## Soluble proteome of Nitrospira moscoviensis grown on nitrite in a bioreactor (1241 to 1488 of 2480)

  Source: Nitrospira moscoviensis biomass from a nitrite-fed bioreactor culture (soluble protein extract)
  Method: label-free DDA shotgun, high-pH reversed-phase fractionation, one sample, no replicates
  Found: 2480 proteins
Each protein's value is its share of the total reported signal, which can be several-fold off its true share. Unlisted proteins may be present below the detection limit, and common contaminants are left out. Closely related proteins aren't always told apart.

1241. mltC Membrane-bound lytic murein transglycosylase C | 52 ppm
1242. cobA Uroporphyrinogen-III C-methyltransferase and Uroporphyrinogen-III synthase (Modular protein) | 52 ppm
1243. folC Bifunctional protein FolC: Folylpolyglutamate synthase and Dihydrofolate synthase | 52 ppm
1244. NITMOv2_3898 EfeO-type cupredoxin-like domain-containing protein | 52 ppm
1245. glnEb Bifunctional glutamine synthetase adenylyltransferase/adenylyl-removing enzyme | 51 ppm
1246. NITMOv2_4145 Uncharacterized protein | 51 ppm
1247. NITMOv2_3743 Glycoside hydrolase family 57 | 51 ppm
1248. NITMOv2_3728 Polymerase nucleotidyl transferase domain-containing protein | 51 ppm
1249. ribF Riboflavin biosynthesis protein | 51 ppm
1250. NITMOv2_0790 mRNA interferase | 51 ppm
1251. NITMOv2_0280 Uncharacterized protein | 51 ppm
1252. NITMOv2_3971 Nitrogen regulation protein B | 50 ppm
1253. NITMOv2_3011 PIN domain-containing protein | 50 ppm
1254. yacO Putative TrmH family tRNA/rRNA methyltransferase YacO | 50 ppm
1255. NITMOv2_1002 Uncharacterized protein | 50 ppm
1256. NITMOv2_0417 PilZ domain-containing protein | 50 ppm
1257. NITMOv2_2113 GspL periplasmic domain-containing protein | 50 ppm
1258. NITMOv2_1322 O-methyltransferase family 2:Generic methyltransferase | 50 ppm
1259. purA Adenylosuccinate synthetase | 50 ppm
1260. paeR7IR Type-2 restriction enzyme PaeR7I | 49 ppm
1261. nuoB NADH-quinone oxidoreductase subunit B | 49 ppm
1262. NITMOv2_3298 Uncharacterized protein | 49 ppm
1263. NITMOv2_2313 Predicted 3'-5' exonuclease PolB-like domain-containing protein | 49 ppm
1264. NITMOv2_1279 Putative quinol-cytochrome c reductase iron sulfur subunit | 49 ppm
1265. NITMOv2_2059 RCK C-terminal domain-containing protein | 49 ppm
1266. hmuV Hemin import ATP-binding protein HmuV | 49 ppm
1267. obg GTPase Obg | 49 ppm
1268. NITMOv2_2058 Putative periplasmic serine endoprotease DegP-like | 49 ppm
1269. NITMOv2_1523 Putative Sensor histidine kinase | 49 ppm
1270. NITMOv2_4304 Transcriptional regulator AbrB family | 49 ppm
1271. recG ATP-dependent DNA helicase RecG | 49 ppm
1272. NITMOv2_3631 Putative Histidine kinase | 49 ppm
1273. NITMOv2_1358 Conserved exported protein | 49 ppm
1274. NITMOv2_0805 Pup--protein ligase | 48 ppm
1275. NITMOv2_0556 Putative Outer membrane lipoprotein Slp | 48 ppm
1276. NITMOv2_0861 Teneurin NHL domain-containing protein | 48 ppm
1277. NITMOv2_1057 Putative 6-phosphofructokinase (Modular protein) | 48 ppm
1278. NITMOv2_1897 STAS/SEC14 domain-containing protein | 48 ppm
1279. ruvB Holliday junction ATP-dependent DNA helicase RuvB | 48 ppm
1280. gmhA Phosphoheptose isomerase | 48 ppm
1281. NITMOv2_3138 Uncharacterized protein | 48 ppm
1282. NITMOv2_0524 Putative lactoylglutathione lyase | 48 ppm
1283. NITMOv2_4005 Transcriptional regulator NifA subfamily Fis Family | 47 ppm
1284. rbfA Ribosome-binding factor A | 47 ppm
1285. NITMOv2_3925 HicB-like antitoxin of toxin-antitoxin system domain-containing protein | 47 ppm
1286. rfbF Glucose-1-phosphate cytidylyltransferase | 47 ppm
1287. alr Alanine racemase | 47 ppm
1288. NITMOv2_2395 Uncharacterized protein | 46 ppm
1289. pncB Nicotinate phosphoribosyltransferase | 46 ppm
1290. NITMOv2_0020 Tetratricopeptide repeat protein | 46 ppm
1291. ppiA Peptidyl-prolyl cis-trans isomerase | 46 ppm
1292. NITMOv2_4827 Cytochrome | 46 ppm
1293. NITMOv2_1312 Plasmid stabilization system | 46 ppm
1294. NITMOv2_1186 DNA helicase | 46 ppm
1295. hslV ATP-dependent protease subunit HslV | 46 ppm
1296. NITMOv2_2416 Putative Helicase (N-terminal) | 46 ppm
1297. NITMOv2_3646 Sulfatase-modifying factor enzyme-like domain-containing protein | 46 ppm
1298. NITMOv2_2220 Uncharacterized protein | 45 ppm
1299. yloB Calcium-transporting ATPase | 45 ppm
1300. dnaC Replicative DNA helicase | 45 ppm
1301. NITMOv2_0242 Putative RNA-metabolising metallo-beta-lactamase | 45 ppm
1302. trmFO Methylenetetrahydrofolate--tRNA-(uracil-5-)-methyltransferase TrmFO | 45 ppm
1303. NITMOv2_3221 Uncharacterized protein | 45 ppm
1304. cobD Threonine-phosphate decarboxylase | 45 ppm
1305. pucG Purine catabolism protein PucG | 45 ppm
1306. accD Acetyl-coenzyme A carboxylase carboxyl transferase subunit beta | 45 ppm
1307. pabA Aminodeoxychorismate synthase subunit II | 45 ppm
1308. NITMOv2_3438 Shikimate kinase | 44 ppm
1309. fdx 2Fe-2S ferredoxin | 44 ppm
1310. NITMOv2_0452 YCII-related domain-containing protein | 44 ppm
1311. NITMOv2_3673 ABC-type transport system ATP-binding component | 44 ppm
1312. NITMOv2_0123 Putative Histidine kinase with N-terminal NAD-binding region | 44 ppm
1313. gcp tRNA N6-adenosine threonylcarbamoyltransferase | 44 ppm
1314. NITMOv2_1328 Uncharacterized protein | 44 ppm
1315. speB Agmatinase 1 | 44 ppm
1316. NITMOv2_4866 Uncharacterized protein | 44 ppm
1317. treS Trehalose synthase/amylase TreS | 44 ppm
1318. speE Polyamine aminopropyltransferase | 44 ppm
1319. nnr Bifunctional NAD(P)H-hydrate repair enzyme | 44 ppm
1320. NITMOv2_3054 Predicted DNA-binding protein ribbon-helix-helix domain-containing protein | 44 ppm
1321. NITMOv2_0142 Tetratricopeptide repeat protein | 43 ppm
1322. NITMOv2_2681 Metanogen output domain-containing protein | 43 ppm
1323. NITMOv2_4604 Putative Phosphoglycolate phosphatase | 43 ppm
1324. NITMOv2_2068 Uncharacterized protein | 43 ppm
1325. NITMOv2_1146 Putative Cytochrome c | 43 ppm
1326. NITMOv2_2393 Putative 2-octaprenyl-3-methyl-6-methoxy-1 4-benzoquinol hydroxylase | 43 ppm
1327. NITMOv2_3740 Putative Nucleotidyl transferase | 43 ppm
1328. pyrE Orotate phosphoribosyltransferase | 43 ppm
1329. NITMOv2_0564 DUF4331 domain-containing protein | 43 ppm
1330. NITMOv2_0155 Putative Sensor histidine kinase | 43 ppm
1331. NITMOv2_2894 histidine kinase | 43 ppm
1332. NITMOv2_3727 Nucleotidyltransferase | 42 ppm
1333. trpB Tryptophan synthase beta chain | 42 ppm
1334. NITMOv2_4013 DUF218 domain-containing protein | 42 ppm
1335. ftsY Signal recognition particle receptor FtsY | 42 ppm
1336. NITMOv2_2001 Putative Phosphoglycolate phosphatase | 42 ppm
1337. fdsB Formate dehydrogenase beta subunit | 42 ppm
1338. NITMOv2_0393 Outer membrane protein beta-barrel domain-containing protein | 42 ppm
1339. NITMOv2_3518 Putative Lipopolysaccharide heptosyltransferase III | 41 ppm
1340. NITMOv2_3944 Hemerythrin-like domain-containing protein | 41 ppm
1341. NITMOv2_4215 Glycoside hydrolase 15-related protein | 41 ppm
1342. NITMOv2_0924 Addiction module killer protein | 41 ppm
1343. NITMOv2_2972 Nitrogen regulatory protein P-II | 41 ppm
1344. NITMOv2_2524 RNA 2' 3'-cyclic phosphodiesterase | 41 ppm
1345. NITMOv2_4432 Glycosyl transferase family 2 | 41 ppm
1346. NITMOv2_4541 Sulfatase-modifying factor enzyme-like domain-containing protein | 41 ppm
1347. NITMOv2_3390 Putative Asparagine synthetase | 41 ppm
1348. NITMOv2_0509 UPF0114 protein NITMOv2_0509 | 41 ppm
1349. rpoH RNA polymerase sigma factor | 41 ppm
1350. NITMOv2_1050 PIN domain-containing protein | 40 ppm
1351. NITMOv2_3938 CopG family transcriptional regulator | 40 ppm
1352. folK 2-amino-4-hydroxy-6-hydroxymethyldihydropteridine diphosphokinase | 40 ppm
1353. NITMOv2_3784 Sulfatase-modifying factor enzyme-like domain-containing protein | 40 ppm
1354. NITMOv2_1180 Uncharacterized protein | 40 ppm
1355. NITMOv2_2372 Iron-containing redox enzyme family protein | 40 ppm
1356. nuoL NADH-quinone oxidoreductase membrane subunit L | 40 ppm
1357. NITMOv2_3043 Putative Patatin-like phospholipase | 40 ppm
1358. NITMOv2_0261 Uncharacterized protein | 40 ppm
1359. NITMOv2_3669 Fe2OG dioxygenase domain-containing protein | 40 ppm
1360. murA UDP-N-acetylglucosamine 1-carboxyvinyltransferase | 40 ppm
1361. NITMOv2_2404 Uncharacterized protein | 40 ppm
1362. NITMOv2_2614 Putative Heavy metal efflux system outer membrane lipoprotein | 39 ppm
1363. NITMOv2_4080 Putative 2-deoxycytidine 5-triphosphate deaminase | 39 ppm
1364. NITMOv2_2130 Putative Response regulator CheY-like | 39 ppm
1365. NITMOv2_3369 Putative General secretion pathway protein D | 39 ppm
1366. NITMOv2_3559 Putative Murein hydrolase EnvC | 39 ppm
1367. NITMOv2_3903 Protein-glutamate methylesterase | 39 ppm
1368. NITMOv2_4556 Uncharacterized protein | 39 ppm
1369. NITMOv2_0725 Putative Surface antigen D15 | 39 ppm
1370. NITMOv2_4472 tRNA threonylcarbamoyladenosine biosynthesis protein TsaE | 39 ppm
1371. sdhB Succinate dehydrogenase/fumarate reductase Fe-S protein subunit | 39 ppm
1372. NITMOv2_1163 Putative Histidine kinase | 39 ppm
1373. NITMOv2_0412 Transglycosylase SLT domain-containing protein | 39 ppm
1374. nuoM NADH-quinone oxidoreductase membrane subunit M | 39 ppm
1375. NITMOv2_2371 Uncharacterized protein | 38 ppm
1376. NITMOv2_4169 Metallophosphoesterase | 38 ppm
1377. hemH Ferrochelatase | 38 ppm
1378. NITMOv2_2557 Histidine kinase | 38 ppm
1379. yabD Putative deoxyribonuclease YabD | 38 ppm
1380. NITMOv2_1001 Putative Muconate cycloisomerase | 38 ppm
1381. NITMOv2_2773 Antitoxin | 38 ppm
1382. murG UDP-N-acetylglucosamine--N-acetylmuramyl-(pentapeptide) pyrophosphoryl-undecaprenol N-acetylglucosamine transferase | 38 ppm
1383. mrdA Penicillin-binding protein 2 | 38 ppm
1384. yrbE Toluene transporter subunit: membrane component of ABC superfamily | 38 ppm
1385. NITMOv2_1444 Lipoprotein | 37 ppm
1386. NITMOv2_1400 Uncharacterized protein | 37 ppm
1387. cld1 Chlorite dismutase | 37 ppm
1388. NITMOv2_4157 Putative Methyltransferase UbiE-family | 37 ppm
1389. NITMOv2_0454 RNA polymerase subunit sigma-24 | 37 ppm
1390. NITMOv2_2240 Putative Oxidoreductase GFO/IDH/MOCA family | 37 ppm
1391. NITMOv2_1641 Uncharacterized protein | 37 ppm
1392. NITMOv2_4316 Putative Ferredoxin reductase | 37 ppm
1393. NITMOv2_0240 Uncharacterized protein | 37 ppm
1394. NITMOv2_3901 ATPase (AAA+ superfamily) | 37 ppm
1395. NITMOv2_0088 Acyloxyacyl hydrolase | 36 ppm
1396. nadD Probable nicotinate-nucleotide adenylyltransferase | 36 ppm
1397. NITMOv2_0331 DNA binding HTH domain-containing protein | 36 ppm
1398. NITMOv2_4623 Uncharacterized protein | 36 ppm
1399. kbl 2-amino-3-ketobutyrate coenzyme A ligase | 36 ppm
1400. NITMOv2_3920 Uncharacterized protein | 36 ppm
1401. NITMOv2_3876 Malto-oligosyltrehalose synthase | 36 ppm
1402. NITMOv2_3909 Putative Cation efflux system protein CzcB | 36 ppm
1403. NITMOv2_1386 Tll0287-like domain-containing protein | 36 ppm
1404. NITMOv2_2237 AAA+ ATPase domain-containing protein | 36 ppm
1405. NITMOv2_1436 7 8-dihydroneopterin aldolase | 36 ppm
1406. moaA GTP 3' 8-cyclase | 36 ppm
1407. NITMOv2_1467 Putative Peptidase M22 | 35 ppm
1408. ogt Methylated-DNA--protein-cysteine methyltransferase | 35 ppm
1409. NITMOv2_2539 Response regulator LuxR family | 35 ppm
1410. NITMOv2_4512 Peroxiredoxin | 35 ppm
1411. NITMOv2_4343 Uncharacterized protein | 35 ppm
1412. rlpA Probable endolytic peptidoglycan transglycosylase RlpA | 35 ppm
1413. thiE Thiamine-phosphate synthase | 35 ppm
1414. NITMOv2_0476 ornithine cyclodeaminase | 35 ppm
1415. yfhA Putative DNA-binding response regulator in two-component system | 35 ppm
1416. NITMOv2_2276 Putative Aldo-keto reductase | 35 ppm
1417. zwf2 Glucose-6-phosphate 1-dehydrogenase | 35 ppm
1418. NITMOv2_4844 XRE family transcriptional regulator | 35 ppm
1419. acrB Acriflavin resistance protein acrB | 35 ppm
1420. NITMOv2_0720 Putative Adenosylhomocysteine nucleosidase | 35 ppm
1421. NITMOv2_4510 Transmembrane protein (PGPGW) | 34 ppm
1422. mraZ Transcriptional regulator MraZ | 34 ppm
1423. NITMOv2_0638 Putative Sensor protein PilS | 34 ppm
1424. prfC Peptide chain release factor 3 | 34 ppm
1425. NITMOv2_3513 Glycosyl transferase family 2 | 34 ppm
1426. NITMOv2_0789 Ribbon-helix-helix protein copG family | 34 ppm
1427. NITMOv2_1021 Putative Glycosyl hydrolase family 13 | 34 ppm
1428. NITMOv2_3519 Putative Mannosyltransferase | 34 ppm
1429. NITMOv2_4177 Putative Zn-dependent peptidase M16 family | 34 ppm
1430. NITMOv2_4849 Serine aminopeptidase S33 domain-containing protein | 34 ppm
1431. NITMOv2_3557 Putative DNA polymerase IV family X (N-terminal) | 34 ppm
1432. NITMOv2_0595 Putative Acriflavine resistance protein acrA | 34 ppm
1433. ppsA Phosphoenolpyruvate synthase | 34 ppm
1434. NITMOv2_2683 Histidine kinase | 34 ppm
1435. NITMOv2_0181 Uncharacterized protein | 34 ppm
1436. dfrA Putative dihydroflavonol-4-reductase | 33 ppm
1437. NITMOv2_2405 Uncharacterized protein | 33 ppm
1438. NITMOv2_0503 Uncharacterized protein | 33 ppm
1439. NITMOv2_3515 Uncharacterized protein | 33 ppm
1440. NITMOv2_0062 Putative Fumarylacetoacetase | 33 ppm
1441. NITMOv2_4560 Putative Peptidase family M48 | 33 ppm
1442. cysH Phosphoadenosine phosphosulfate reductase | 33 ppm
1443. rlp Ribulose bisphosphate carboxylase-like protein (RuBisCO type IV-like protein) | 33 ppm
1444. NITMOv2_4365 Phage-related protein | 32 ppm
1445. NITMOv2_2253 Uncharacterized protein | 32 ppm
1446. NITMOv2_2176 First flagellar hook-filament junction protein FlgK (Modular protein) | 32 ppm
1447. NITMOv2_4595 Lipoprotein | 32 ppm
1448. NITMOv2_2743 AMP-dependent synthetase and ligase | 32 ppm
1449. hisF Imidazole glycerol phosphate synthase subunit HisF | 32 ppm
1450. NITMOv2_0373 Trypsin-like serine peptidase S1C | 32 ppm
1451. NITMOv2_0502 Uncharacterized protein | 32 ppm
1452. NITMOv2_0416 Phosphoribosyl-ATP pyrophosphohydrolase | 32 ppm
1453. NITMOv2_1394 HTH cro/C1-type domain-containing protein | 32 ppm
1454. NITMOv2_1462 HipA-like C-terminal domain-containing protein | 32 ppm
1455. mraW Ribosomal RNA small subunit methyltransferase H | 32 ppm
1456. NITMOv2_4280 Tn7-like transposition protein A | 32 ppm
1457. NITMOv2_3574 Uncharacterized protein | 32 ppm
1458. NITMOv2_1330 Putative site-specific recombinase transmembrane protein | 32 ppm
1459. trpE Anthranilate synthase component 1 | 32 ppm
1460. NITMOv2_3897 Coiled coil domain-containing protein | 32 ppm
1461. NITMOv2_0029 Metallo-beta-lactamase superfamily hydrolase | 32 ppm
1462. rsbS Antagonist of RsbT | 31 ppm
1463. recR Recombination protein RecR | 31 ppm
1464. NITMOv2_0867 RDD domain-containing protein | 31 ppm
1465. trxB Thioredoxin reductase | 31 ppm
1466. NITMOv2_4519 Rieske iron-sulfur protein | 31 ppm
1467. NITMOv2_1889 Putative Site-specific DNA-methyltransferase (Adenine-specific) | 31 ppm
1468. NITMOv2_1813 HTH luxR-type domain-containing protein | 31 ppm
1469. NITMOv2_2380 Uncharacterized protein | 31 ppm
1470. NITMOv2_4525 Putative Glutathione transferase FosA | 31 ppm
1471. NITMOv2_4807 Uncharacterized protein | 31 ppm
1472. prpC Citrate synthase | 31 ppm
1473. rtcB RNA-splicing ligase RtcB | 31 ppm
1474. NITMOv2_4138 Coenzyme Q-binding protein COQ10 START domain-containing protein | 31 ppm
1475. NITMOv2_0011 Putative Quercetin 2 3-dioxygenase | 31 ppm
1476. NITMOv2_3517 Spore protein YkvP/CgeB glycosyl transferase-like domain-containing protein | 31 ppm
1477. pilC Type IV pilus biogenesis protein PilC | 31 ppm
1478. NITMOv2_1042 Putative ATP-dependent DNA helicase Lhr | 31 ppm
1479. NITMOv2_1236 Organic solvent tolerance-like N-terminal domain-containing protein | 30 ppm
1480. ispE 4-diphosphocytidyl-2-C-methyl-D-erythritol kinase | 30 ppm
1481. NITMOv2_1004 Uncharacterized protein | 30 ppm
1482. NITMOv2_1320 Uncharacterized protein | 30 ppm
1483. NITMOv2_1014 DUF547 domain-containing protein | 30 ppm
1484. NITMOv2_3165 Putative 23S rRNA methyltransferase RlmB | 30 ppm
1485. NITMOv2_3683 Carbamoyltransferase | 30 ppm
1486. NITMOv2_3929 Putative Toluene tolerance-type auxiliary component of ABC-type transport system | 30 ppm
1487. NITMOv2_0292 Polymer-forming cytoskeletal protein | 30 ppm
1488. NITMOv2_3698 TonB protein | 30 ppm